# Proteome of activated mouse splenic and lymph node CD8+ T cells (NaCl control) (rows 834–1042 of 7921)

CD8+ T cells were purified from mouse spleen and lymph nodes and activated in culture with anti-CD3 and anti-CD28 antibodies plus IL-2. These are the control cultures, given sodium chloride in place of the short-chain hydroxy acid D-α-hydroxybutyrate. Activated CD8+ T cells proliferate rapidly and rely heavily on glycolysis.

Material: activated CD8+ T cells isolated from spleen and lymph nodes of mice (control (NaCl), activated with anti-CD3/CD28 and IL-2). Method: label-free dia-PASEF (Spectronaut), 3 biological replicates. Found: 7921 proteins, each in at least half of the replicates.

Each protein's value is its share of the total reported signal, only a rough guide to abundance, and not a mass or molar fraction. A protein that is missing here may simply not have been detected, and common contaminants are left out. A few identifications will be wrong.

• Timm50; 0.026%
• Mthfd2; 0.026%
• Psmd2; 0.026%
• Sqstm1; 0.026%
• Sp110; 0.026%
• Fkbp3; 0.026%
• Xpo1; 0.026%
• Psip1; 0.026%
• Fen1; 0.026%
• Drg2; 0.026%
• Rap1b; 0.026%
• Rbx1; 0.025%
• Gcn1; 0.025%
• Atp6v1b2; 0.025%
• Arhgap1; 0.025%
• Csnk2b; 0.025%
• Tbcb; 0.025%
• Snrnp200; 0.025%
• Pdcd10; 0.025%
• Zc3h11a; 0.025%
• Hspbp1; 0.025%
• Eftud2; 0.025%
• Actr1a; 0.025%
• Dnmt1; 0.025%
• Ddost; 0.025%
• Bdh1; 0.025%
• Hells; 0.025%
• Cox5b; 0.025%
• Memo1; 0.025%
• Satb1; 0.025%
• Nudt5; 0.025%
• Anxa2; 0.025%
• Gatad2b; 0.025%
• Adrm1; 0.025%
• Grap2; 0.025%
• Mtap; 0.025%
• Rars1; 0.025%
• Slc25a4; 0.025%
• Esd; 0.025%
• Smarcc1; 0.025%
• Pabpc4; 0.024%
• Exosc8; 0.024%
• Spn; 0.024%
• Il16; 0.024%
• Snrpb; 0.024%
• Rpa2; 0.024%
• Emg1; 0.024%
• Hadhb; 0.024%
• Hypk; 0.024%
• Pafah1b1; 0.024%
• Rrm2b; 0.024%
• Nutf2; 0.024%
• Copz1; 0.024%
• Rtcb; 0.024%
• Srsf9; 0.024%
• Mob1a; 0.024%
• Tbc1d15; 0.024%
• Sptan1; 0.024%
• Acp1; 0.024%
• Pfdn2; 0.024%
• Ppp2ca; 0.024%
• Dpp3; 0.024%
• Dlst; 0.024%
• Rpf2; 0.024%
• Mmaa; 0.024%
• Stat4; 0.024%
• Riox2; 0.024%
• Otud4; 0.024%
• Sod1; 0.024%
• Pfdn4; 0.024%
• Akap8; 0.024%
• Sarnp; 0.024%
• Nat10; 0.024%
• Lig1; 0.024%
• Xrn2; 0.024%
• Clic4; 0.024%
• Lsm8; 0.024%
• Vav1; 0.023%
• Tgtp2/Tgtp1; 0.023%
• Rps10; 0.023%
• Cast; 0.023%
• Ogdh; 0.023%
• Tmed10; 0.023%
• Tsfm; 0.023%
• Hat1; 0.023%
• Gnb2; 0.023%
• Skp1; 0.023%
• Myh10; 0.023%
• Cab39; 0.023%
• Ppp5c; 0.023%
• Fus; 0.023%
• Pgls; 0.023%
• Prpf4; 0.023%
• Hcls1; 0.023%
• Gstt2; 0.023%
• Cnn2; 0.023%
• Lonp1; 0.023%
• Hk1; 0.023%
• Snrpa; 0.023%
• Cars1; 0.023%
• Sdha; 0.023%
• Spr; 0.023%
• Fam98b; 0.023%
• Utp14a; 0.023%
• Lzic; 0.023%
• Stk4; 0.023%
• Ctps1; 0.023%
• Prkar1a; 0.023%
• Jpt2; 0.023%
• Dlat; 0.023%
• Lsm4; 0.023%
• Phf5a; 0.023%
• Nucb1; 0.023%
• Ero1a; 0.023%
• Pabpn1; 0.023%
• H2az1/H2az2; 0.023%
• Isy1; 0.023%
• Snrpc; 0.023%
• Ppp1r7; 0.023%
• Aimp2; 0.022%
• Glrx5; 0.022%
• Dnajc8; 0.022%
• Ubtf; 0.022%
• Igbp1; 0.022%
• Adsl; 0.022%
• Glod4; 0.022%
• Kpna3; 0.022%
• Sumo2; 0.022%
• Pdcd6ip; 0.022%
• Mta3; 0.022%
• Wdr3; 0.022%
• Blvra; 0.022%
• Psmd8; 0.022%
• Cpsf6; 0.022%
• Srp14; 0.022%
• Zap70; 0.022%
• Gar1; 0.022%
• Ddx17; 0.022%
• Ndufv2; 0.022%
• Crmp1; 0.022%
• Eif5b; 0.022%
• Exosc6; 0.022%
• Acat2; 0.022%
• Pum3; 0.022%
• Imp3; 0.022%
• Cdv3; 0.022%
• Macroh2a2; 0.022%, detected in 2 of 3
• Cstf2; 0.022%
• Rhog; 0.022%
• Anxa11; 0.022%
• Eif2b4; 0.022%
• Ikzf1; 0.022%
• Cops2; 0.022%
• Rab2a; 0.022%
• Snx9; 0.022%
• Sri; 0.022%
• Srp68; 0.022%
• Cd2bp2; 0.022%
• Grwd1; 0.022%
• Ddx27; 0.022%
• Gm6793; 0.022%
• Cnn3; 0.022%
• Aip; 0.022%
• Igtp; 0.021%
• Smarce1; 0.021%
• Picalm; 0.021%
• Naa50; 0.021%
• Blmh; 0.021%
• Edc4; 0.021%
• Napa; 0.021%
• Ufd1; 0.021%
• Gabarapl2; 0.021%
• Srp54; 0.021%
• Gtpbp4; 0.021%
• Mak16; 0.021%
• Manf; 0.021%
• Ranbp2; 0.021%
• Stat5a; 0.021%
• Ube2c; 0.021%
• Ppp4r2; 0.021%
• Acot9; 0.021%
• Abcf2; 0.021%
• Bysl; 0.021%
• Plaa; 0.021%
• Jak2; 0.021%
• Srp9; 0.021%
• H1-1; 0.021%
• Dnttip2; 0.021%
• Utp18; 0.021%
• Aacs; 0.021%
• Bag6; 0.021%
• Was; 0.021%
• Sdhb; 0.021%
• Ganab; 0.021%
• Ifi35; 0.02%
• Ap1b1; 0.02%
• Ube2e1; 0.02%
• Nup107; 0.02%
• Mri1; 0.02%
• Rnf20; 0.02%
• Nmt2; 0.02%
• Metap2; 0.02%
• Tsr1; 0.02%
• Ahcyl2; 0.02%
• Diaph1; 0.02%
• Crkl; 0.02%
• Coro1c; 0.02%
• Impa1; 0.02%
• Tsn; 0.02%